NP_001230486.1 D-dopachrome decarboxylase, Sus scrofa

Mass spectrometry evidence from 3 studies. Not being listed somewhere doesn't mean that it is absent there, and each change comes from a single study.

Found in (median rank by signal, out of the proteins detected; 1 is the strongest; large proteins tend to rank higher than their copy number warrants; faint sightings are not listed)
- heart — #830 of 1700 (1 study)
- skeletal muscle — #1100 of 2100 (1 study)
- skeletal muscle (thigh) — #1200 of 1700 (1 study)
- muscle satellite cells — #1600 of 2700 (1 study)